# Protein content of untreated human HepG2 hepatoma cells [1-273 of 4930]

HepG2 is a human liver cancer cell line widely used as a model of hepatocytes. These cells were grown in low-glucose DMEM with fetal bovine serum and left untreated. They serve as the baseline for a study of cyanide as an endogenously produced signalling molecule, in which other cultures received cyanide salts or plant-derived cyanide-releasing compounds. Whole-cell lysates were digested and analysed by label-free mass spectrometry.

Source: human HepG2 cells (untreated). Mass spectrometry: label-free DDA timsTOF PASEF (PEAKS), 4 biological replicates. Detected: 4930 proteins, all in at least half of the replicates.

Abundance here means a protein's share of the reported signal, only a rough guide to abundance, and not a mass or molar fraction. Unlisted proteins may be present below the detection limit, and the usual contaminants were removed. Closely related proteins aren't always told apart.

1. Keratin, type II cytoskeletal 8 (KRT8) | 1.4%
2. Prelamin-A/C (LMNA) | 1.3%
3. Histone H4 (H4C1) | 1.2%
4. Endoplasmic reticulum chaperone BiP (HSPA5) | 1.1%
5. 60 kDa heat shock protein, mitochondrial (HSPD1) | 0.98%
6. Keratin, type I cytoskeletal 18 (KRT18) | 0.79%
7. SERPINE1 mRNA-binding protein 1 (SERBP1) | 0.68%
8. Elongation factor 1-alpha 1 (EEF1A1) | 0.67%
9. ATP synthase F(1) complex subunit beta, mitochondrial (ATP5F1B) | 0.66%
10. Fructose-bisphosphate aldolase A (ALDOA) | 0.62%
11. Heterogeneous nuclear ribonucleoproteins A2/B1 (HNRNPA2B1) | 0.58%
12. Glyceraldehyde-3-phosphate dehydrogenase (GAPDH) | 0.58%
13. Dehydrogenase/reductase SDR family member 2, mitochondrial (DHRS2) | 0.52%
14. Keratin, type I cytoskeletal 19 (KRT19) | 0.49%
15. Heterogeneous nuclear ribonucleoprotein A3 (HNRNPA3) | 0.49%
16. ATP synthase F(1) complex subunit alpha, mitochondrial (ATP5F1A) | 0.49%
17. 10 kDa heat shock protein, mitochondrial (HSPE1) | 0.48%
18. Nucleolin (NCL) | 0.44%
19. Non-POU domain-containing octamer-binding protein (NONO) | 0.42%
20. Alpha-enolase (ENO1) | 0.4%
21. Heterogeneous nuclear ribonucleoprotein M (HNRNPM) | 0.4%
22. Y-box-binding protein 1 (YBX1) | 0.39%
23. Endoplasmin (HSP90B1) | 0.36%
24. Mitochondrial import receptor subunit TOM22 homolog (TOMM22) | 0.36%
25. Pyruvate kinase PKM (PKM) | 0.35%
26. Heterogeneous nuclear ribonucleoprotein U (HNRNPU) | 0.33%
27. Heterogeneous nuclear ribonucleoprotein K (HNRNPK) | 0.33%
28. Small ribosomal subunit protein uS2 (RPSA) | 0.32%
29. Retrotransposon-derived protein PEG10 (PEG10) | 0.31%
30. Profilin-1 (PFN1) | 0.31%
31. Protein disulfide-isomerase (P4HB) | 0.31%
32. Protein disulfide-isomerase A3 (PDIA3) | 0.31%
33. Ribosome-binding protein 1 (RRBP1) | 0.3%
34. Heat shock protein HSP 90-beta (HSP90AB1) | 0.3%
35. Heterogeneous nuclear ribonucleoprotein A1 (HNRNPA1) | 0.3%
36. Transitional endoplasmic reticulum ATPase (VCP) | 0.29%
37. Alpha-taxilin (TXLNA) | 0.29%
38. Stress-70 protein, mitochondrial (HSPA9) | 0.28%
39. Peptidyl-prolyl cis-trans isomerase A (PPIA) | 0.28%
40. Protein disulfide-isomerase A6 (PDIA6) | 0.28%
41. UDP-glucose 6-dehydrogenase (UGDH) | 0.27%
42. Splicing factor, proline- and glutamine-rich (SFPQ) | 0.27%
43. High mobility group protein HMGI-C (HMGA2) | 0.25%
44. Polypyrimidine tract-binding protein 1 (PTBP1) | 0.25%
45. Calnexin (CANX) | 0.25%
46. Heterogeneous nuclear ribonucleoproteins C1/C2 (HNRNPC) | 0.25%
47. Small ribosomal subunit protein uS3 (RPS3) | 0.24%
48. Complement component 1 Q subcomponent-binding protein, mitochondrial (C1QBP) | 0.24%
49. Fatty acid synthase (FASN) | 0.22%
50. Histone H2B type 1-A (H2BC1) | 0.22%
51. Heat shock cognate 71 kDa protein (HSPA8) | 0.22%
52. THO complex subunit 4 (ALYREF) | 0.21%
53. Zinc finger CCCH domain-containing protein 14 (ZC3H14) | 0.21%
54. Guanidino acid hydrolase, mitochondrial (AGMAT) | 0.21%
55. Spectrin beta chain, non-erythrocytic 1 (SPTBN1) | 0.21%
56. Small ribosomal subunit protein uS11 (RPS14) | 0.2%
57. Large ribosomal subunit protein eL18 (RPL18) | 0.2%
58. Lamin-B1 (LMNB1) | 0.2%
59. Elongation factor Tu, mitochondrial (TUFM) | 0.2%
60. Small ribosomal subunit protein eS1 (RPS3A) | 0.19%
61. Tubulin beta chain (TUBB) | 0.19%
62. Large ribosomal subunit protein uL3 (RPL3) | 0.19%
63. Prohibitin-2 (PHB2) | 0.19%
64. Heat shock protein HSP 90-alpha (HSP90AA1) | 0.19%
65. Small ribosomal subunit protein eS17 (RPS17) | 0.19%
66. Histone H1.2 (H1-2) | 0.19%
67. Prohibitin 1 (PHB1) | 0.19%
68. Peroxiredoxin-2 (PRDX2) | 0.18%
69. Eukaryotic translation initiation factor 4H (EIF4H) | 0.18%
70. Myosin-9 (MYH9) | 0.18%
71. Solute carrier family 2, facilitated glucose transporter member 1 (SLC2A1) | 0.17%
72. Isocitrate dehydrogenase [NADP] cytoplasmic (IDH1) | 0.17%
73. Na(+)/H(+) exchange regulatory cofactor NHE-RF1 (NHERF1) | 0.17%
74. High mobility group protein HMG-I/HMG-Y (HMGA1) | 0.17%
75. Vigilin (HDLBP) | 0.17%
76. General transcription factor II-I (GTF2I) | 0.17%
77. X-ray repair cross-complementing protein 6 (XRCC6) | 0.17%
78. Large ribosomal subunit protein uL30 (RPL7) | 0.17%
79. Small ribosomal subunit protein eS28 (RPS28) | 0.17%
80. Elongation factor 1-delta (EEF1D) | 0.16%
81. Hypoxia up-regulated protein 1 (HYOU1) | 0.16%
82. Histone H3-7 (H3-7) | 0.16%
83. Serine/arginine-rich splicing factor 2 (SRSF2) | 0.16%
84. D-3-phosphoglycerate dehydrogenase (PHGDH) | 0.16%
85. Nucleophosmin (NPM1) | 0.16%
86. Glucosidase 2 subunit beta (PRKCSH) | 0.16%
87. Protein disulfide-isomerase A4 (PDIA4) | 0.16%
88. Ubiquitin-like modifier-activating enzyme 1 (UBA1) | 0.15%
89. Phosphoenolpyruvate carboxykinase [GTP], mitochondrial (PCK2) | 0.15%
90. Neutral alpha-glucosidase AB (GANAB) | 0.15%
91. Small ribosomal subunit protein uS13 (RPS18) | 0.15%
92. Annexin A4 (ANXA4) | 0.15%
93. Small ribosomal subunit protein eS26 (RPS26) | 0.15%
94. 14-3-3 protein epsilon (YWHAE) | 0.14%
95. Large ribosomal subunit protein eL13 (RPL13) | 0.14%
96. T-complex protein 1 subunit eta (CCT7) | 0.14%
97. Stress-induced-phosphoprotein 1 (STIP1) | 0.14%
98. Filamin-A (FLNA) | 0.14%
99. ATP-dependent RNA helicase A (DHX9) | 0.14%
100. Cytoskeleton-associated protein 4 (CKAP4) | 0.14%
101. Sodium/potassium-transporting ATPase subunit alpha-1 (ATP1A1) | 0.14%
102. Large ribosomal subunit protein eL29 (RPL29) | 0.14%
103. Serine/threonine-protein kinase SIK3 (SIK3) | 0.14%
104. Eukaryotic translation initiation factor 3 subunit A (EIF3A) | 0.14%
105. tRNA (guanine(26)-N(2))-dimethyltransferase (TRMT1) | 0.14%
106. Aldehyde dehydrogenase 1A1 (ALDH1A1) | 0.14%
107. Proliferating cell nuclear antigen (PCNA) | 0.13%
108. Small ribosomal subunit protein eS10 (RPS10) | 0.13%
109. T-complex protein 1 subunit beta (CCT2) | 0.13%
110. Spectrin alpha chain, non-erythrocytic 1 (SPTAN1) | 0.13%
111. Poly(rC)-binding protein 1 (PCBP1) | 0.13%
112. Delta-1-pyrroline-5-carboxylate synthase (ALDH18A1) | 0.13%
113. 3-hydroxyacyl-CoA dehydrogenase type-2 (HSD17B10) | 0.13%
114. 14-3-3 protein zeta/delta (YWHAZ) | 0.13%
115. Matrin-3 (MATR3) | 0.13%
116. 14-3-3 protein beta/alpha (YWHAB) | 0.13%
117. Histone H1.5 (H1-5) | 0.13%
118. Ras-related protein Rab-5C (RAB5C) | 0.13%
119. Malate dehydrogenase, mitochondrial (MDH2) | 0.13%
120. PDZ and LIM domain protein 1 (PDLIM1) | 0.12%
121. Synaptic vesicle membrane protein VAT-1 homolog (VAT1) | 0.12%
122. Interleukin enhancer-binding factor 3 (ILF3) | 0.12%
123. Deoxyuridine 5'-triphosphate nucleotidohydrolase, mitochondrial (DUT) | 0.12%
124. Far upstream element-binding protein 2 (KHSRP) | 0.12%
125. Serine/arginine-rich splicing factor 1 (SRSF1) | 0.12%
126. Dolichyl-diphosphooligosaccharide--protein glycosyltransferase subunit 1 (RPN1) | 0.12%
127. Annexin A5 (ANXA5) | 0.12%
128. Importin subunit beta-1 (KPNB1) | 0.12%
129. Endoplasmic reticulum resident protein 29 (ERP29) | 0.12%
130. Serine/threonine-protein kinase PRP4 homolog (PRP4K) | 0.12%
131. Forkhead box protein K1 (FOXK1) | 0.12%
132. T-complex protein 1 subunit gamma (CCT3) | 0.12%
133. Peroxiredoxin-1 (PRDX1) | 0.11%
134. Transcription intermediary factor 1-beta (TRIM28) | 0.11%
135. Eukaryotic translation initiation factor 3 subunit G (EIF3G) | 0.11%
136. Fructose-bisphosphate aldolase C (ALDOC) | 0.11%
137. Small nuclear ribonucleoprotein-associated protein N (SNRPN) | 0.11%
138. Leucine-rich PPR motif-containing protein, mitochondrial (LRPPRC) | 0.11%
139. Clathrin heavy chain 1 (CLTC) | 0.11%
140. Serpin H1 (SERPINH1) | 0.11%
141. Elongation factor 2 (EEF2) | 0.11%
142. Serine/arginine-rich splicing factor 7 (SRSF7) | 0.11%
143. Amino acid transporter heavy chain SLC3A2 (SLC3A2) | 0.11%
144. Complement C3 (C3) | 0.11%
145. Transketolase (TKT) | 0.11%
146. Fibronectin (FN1) | 0.11%
147. Calmodulin-1 (CALM1) | 0.11%
148. T-complex protein 1 subunit alpha (TCP1) | 0.1%
149. Large ribosomal subunit protein eL8 (RPL7A) | 0.1%
150. SRA stem-loop-interacting RNA-binding protein, mitochondrial (SLIRP) | 0.1%
151. Aspartate--tRNA ligase, cytoplasmic (DARS1) | 0.1%
152. Nucleoplasmin-3 (NPM3) | 0.1%
153. Histone H1.10 (H1-10) | 0.1%
154. Cytochrome c oxidase subunit 2 (MT-CO2) | 0.1%
155. Small ribosomal subunit protein eS21 (RPS21) | 0.1%
156. Heterogeneous nuclear ribonucleoprotein H (HNRNPH1) | 0.1%
157. Stomatin-like protein 2, mitochondrial (STOML2) | 0.1%
158. NADH dehydrogenase [ubiquinone] 1 alpha subcomplex subunit 13 (NDUFA13) | 0.1%
159. NAD(P)H dehydrogenase [quinone] 1 (NQO1) | 0.099%
160. Catalase (CAT) | 0.099%
161. Eukaryotic initiation factor 4A-I (EIF4A1) | 0.098%
162. Retinoic acid receptor RXR-gamma (RXRG) | 0.098%
163. Heterogeneous nuclear ribonucleoprotein A/B (HNRNPAB) | 0.098%
164. Dedicator of cytokinesis protein 10 (DOCK10) | 0.098%
165. Polyadenylate-binding protein 2 (PABPN1) | 0.098%
166. Small ribosomal subunit protein eS8 (RPS8) | 0.098%
167. USP6 N-terminal-like protein (USP6NL) | 0.098%
168. Small ribosomal subunit protein uS10 (RPS20) | 0.097%
169. Small nuclear ribonucleoprotein Sm D3 (SNRPD3) | 0.097%
170. Catenin beta-1 (CTNNB1) | 0.096%
171. DNA replication licensing factor MCM3 (MCM3) | 0.096%
172. Insulin-like growth factor 2 mRNA-binding protein 1 (IGF2BP1) | 0.096%
173. Non-histone chromosomal protein HMG-17 (HMGN2) | 0.096%
174. Probable ATP-dependent RNA helicase DDX17 (DDX17) | 0.096%
175. Thioredoxin domain-containing protein 5 (TXNDC5) | 0.095%
176. Echinoderm microtubule-associated protein-like 4 (EML4) | 0.095%
177. Histone H1.4 (H1-4) | 0.095%
178. Staphylococcal nuclease domain-containing protein 1 (SND1) | 0.095%
179. Heat shock protein beta-1 (HSPB1) | 0.094%
180. DNA replication licensing factor MCM6 (MCM6) | 0.094%
181. Large ribosomal subunit protein uL14 (RPL23) | 0.094%
182. Nucleosome assembly protein 1-like 1 (NAP1L1) | 0.093%
183. Vesicle-trafficking protein SEC22b (SEC22B) | 0.092%
184. Nucleoprotein TPR (TPR) | 0.092%
185. Ribosomal L1 domain-containing protein 1 (RSL1D1) | 0.091%
186. Tropomyosin alpha-3 chain (TPM3) | 0.091%
187. DNA-dependent protein kinase catalytic subunit (PRKDC) | 0.091%
188. SAP domain-containing ribonucleoprotein (SARNP) | 0.09%
189. Phosphoglycerate kinase 1 (PGK1) | 0.09%
190. Peptidyl-prolyl cis-trans isomerase-like 3 (PPIL3) | 0.09%
191. Electron transfer flavoprotein subunit alpha, mitochondrial (ETFA) | 0.09%
192. Cofilin-1 (CFL1) | 0.09%
193. L-lactate dehydrogenase A chain (LDHA) | 0.09%
194. Thioredoxin (TXN) | 0.089%
195. 14-3-3 protein theta (YWHAQ) | 0.089%
196. Calreticulin (CALR) | 0.089%
197. Aspartate aminotransferase, mitochondrial (GOT2) | 0.089%
198. RNA-binding motif protein, X chromosome (RBMX) | 0.088%
199. Splicing factor 3B subunit 2 (SF3B2) | 0.088%
200. Large ribosomal subunit protein uL4 (RPL4) | 0.088%
201. Filamin-B (FLNB) | 0.087%
202. Fatty acid-binding protein, liver (FABP1) | 0.087%
203. Phosphoglycerate mutase 1 (PGAM1) | 0.086%
204. Ras GTPase-activating protein-binding protein 1 (G3BP1) | 0.086%
205. Enoyl-CoA hydratase, mitochondrial (ECHS1) | 0.086%
206. Triosephosphate isomerase (TPI1) | 0.086%
207. Protein S100-A9 (S100A9) | 0.086%
208. Large neutral amino acids transporter small subunit 1 (SLC7A5) | 0.085%
209. Microtubule-associated protein RP/EB family member 1 (MAPRE1) | 0.085%
210. Myosin-10 (MYH10) | 0.085%
211. Adipocyte plasma membrane-associated protein (APMAP) | 0.084%
212. Small nuclear ribonucleoprotein Sm D2 (SNRPD2) | 0.084%
213. NSFL1 cofactor p47 (NSFL1C) | 0.084%
214. Adenine phosphoribosyltransferase (APRT) | 0.084%
215. Aldehyde dehydrogenase, mitochondrial (ALDH2) | 0.084%
216. Far upstream element-binding protein 1 (FUBP1) | 0.083%
217. Eukaryotic translation initiation factor 6 (EIF6) | 0.083%
218. Heterogeneous nuclear ribonucleoprotein H3 (HNRNPH3) | 0.082%
219. U5 small nuclear ribonucleoprotein 200 kDa helicase (SNRNP200) | 0.082%
220. Eukaryotic translation initiation factor 4B (EIF4B) | 0.082%
221. Alpha-aminoadipic semialdehyde dehydrogenase (ALDH7A1) | 0.082%
222. Proteasome subunit alpha type-1 (PSMA1) | 0.082%
223. Trifunctional enzyme subunit alpha, mitochondrial (HADHA) | 0.082%
224. Alpha-actinin-1 (ACTN1) | 0.081%
225. Interleukin enhancer-binding factor 2 (ILF2) | 0.081%
226. Alanine aminotransferase 2 (GPT2) | 0.08%
227. Peptidyl-prolyl cis-trans isomerase B (PPIB) | 0.08%
228. Poly [ADP-ribose] polymerase 1 (PARP1) | 0.08%
229. Glutamate dehydrogenase 1, mitochondrial (GLUD1) | 0.08%
230. Small ribosomal subunit protein uS7 (RPS5) | 0.08%
231. Serine/arginine repetitive matrix protein 2 (SRRM2) | 0.079%
232. Transcription factor BTF3 (BTF3) | 0.079%
233. Acetyl-CoA acetyltransferase, cytosolic (ACAT2) | 0.079%
234. Tumor protein D54 (TPD52L2) | 0.079%
235. Microtubule cross-linking factor 1 (MTCL1) | 0.079%
236. Heterogeneous nuclear ribonucleoprotein A0 (HNRNPA0) | 0.078%
237. Splicing factor 3B subunit 3 (SF3B3) | 0.078%
238. Eukaryotic translation initiation factor 3 subunit M (EIF3M) | 0.078%
239. Neurolysin, mitochondrial (NLN) | 0.077%
240. Semaphorin-3B (SEMA3B) | 0.077%
241. Histone-binding protein RBBP4 (RBBP4) | 0.077%
242. Electrogenic aspartate/glutamate antiporter SLC25A13, mitochondrial (SLC25A13) | 0.077%
243. Alpha-actinin-4 (ACTN4) | 0.077%
244. Hsp90 co-chaperone Cdc37 (CDC37) | 0.076%
245. Ras GTPase-activating protein-binding protein 2 (G3BP2) | 0.076%
246. Triokinase/FMN cyclase (TKFC) | 0.076%
247. Thyroid hormone receptor-associated protein 3 (THRAP3) | 0.076%
248. Serine protease HTRA2, mitochondrial (HTRA2) | 0.075%
249. Large ribosomal subunit protein uL24 (RPL26) | 0.074%
250. Structural maintenance of chromosomes protein 3 (SMC3) | 0.074%
251. Heat shock 70 kDa protein 1A (HSPA1A) | 0.074%
252. Heat shock protein 75 kDa, mitochondrial (TRAP1) | 0.074%
253. Heterogeneous nuclear ribonucleoprotein D0 (HNRNPD) | 0.073%
254. Bifunctional purine biosynthesis protein ATIC (ATIC) | 0.073%
255. RNA-binding protein 39 (RBM39) | 0.073%
256. Nuclear autoantigenic sperm protein (NASP) | 0.073%
257. Citrate synthase, mitochondrial (CS) | 0.072%
258. Leucine-rich repeat-containing protein 59 (LRRC59) | 0.072%
259. Elongation factor 1-gamma (EEF1G) | 0.071%
260. SWI/SNF-related matrix-associated actin-dependent regulator of chromatin subfamily A containing DEAD/H box 1 (SMARCAD1) | 0.071%
261. Asparagine--tRNA ligase, cytoplasmic (NARS1) | 0.071%
262. NADH dehydrogenase [ubiquinone] 1 beta subcomplex subunit 4 (NDUFB4) | 0.071%
263. mRNA turnover protein 4 homolog (MRTO4) | 0.071%
264. 26S proteasome regulatory subunit 10B (PSMC6) | 0.071%
265. Heterogeneous nuclear ribonucleoprotein F (HNRNPF) | 0.071%
266. Eukaryotic translation initiation factor 5B (EIF5B) | 0.07%
267. Phosphatidylethanolamine-binding protein 1 (PEBP1) | 0.07%
268. T-complex protein 1 subunit epsilon (CCT5) | 0.07%
269. Sister chromatid cohesion protein PDS5 homolog A (PDS5A) | 0.07%
270. ERO1-like protein alpha (ERO1A) | 0.069%
271. NADPH:adrenodoxin oxidoreductase, mitochondrial (FDXR) | 0.069%
272. Perilipin-3 (PLIN3) | 0.069%
273. T-complex protein 1 subunit zeta (CCT6A) | 0.069%

The keratins of simple epithelia (KRT8, KRT18, KRT19) rank near the top, as expected for a liver-derived epithelial line, alongside ER chaperones (BiP, endoplasmin, protein disulfide-isomerases), mitochondrial chaperones (HSPD1, HSPE1, HSPA9) and many hnRNP RNA-binding proteins. DHRS2 and PEG10 are prominent; both are known to be highly expressed in HepG2 cells. Serum proteins that hepatocytes secrete, such as albumin, were not detected among the most abundant rows, which fits a cell pellet rather than conditioned medium.